## NADH-quinone oxidoreductase subunit I (nuoI) in Helicobacter pylori [Q9ZJV9]

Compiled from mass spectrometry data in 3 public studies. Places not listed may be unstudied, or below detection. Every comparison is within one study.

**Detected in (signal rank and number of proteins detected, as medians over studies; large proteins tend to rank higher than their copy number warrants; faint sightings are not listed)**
- cultured cells  #340 of 1100 (3 studies, 320 to 450)

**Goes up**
- trypsin shaving vs no trypsin, 10 min, unfixed cells [shaving supernatant of live Helicobacter pylori strain J99 cells]: 3.4-fold (n=4)
- trypsin shaving vs no trypsin, 20 min, unfixed cells [shaving supernatant of live Helicobacter pylori strain J99 cells]: 3.1-fold (n=4)
- trypsin shaving vs no trypsin, 30 min, unfixed cells [shaving supernatant of live Helicobacter pylori strain J99 cells]: 3.7-fold (n=4)
- trypsin shaving vs no trypsin, 10 min, PFA-fixed cells [shaving supernatant of live Helicobacter pylori strain J99 cells]: 1.6-fold (n=4)
- trypsin shaving vs no trypsin, 30 min, PFA-fixed cells [shaving supernatant of live Helicobacter pylori strain J99 cells]: 1.6-fold (n=4)